== D-alanyl-D-alanine carboxypeptidase DacB1 (dacB1) in Mycobacterium tuberculosis ==

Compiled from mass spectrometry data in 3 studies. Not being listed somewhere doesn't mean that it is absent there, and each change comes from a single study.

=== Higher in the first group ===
* acid stress pH 4.5 vs pH 6.5 — culture filtrate of Mycobacterium tuberculosis clinical isolate S169 cultures — 1.6-fold (n=3)

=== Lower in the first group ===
* DETA/NO (20 h) vs untreated — Mycobacterium tuberculosis H37Rv cultured in Middlebrook 7H9 broth — 3.3-fold (n=3)
* acid stress pH 4.5 vs pH 6.5 — cell lysate of Mycobacterium tuberculosis clinical isolate S169 cultures — 2.3-fold (n=3)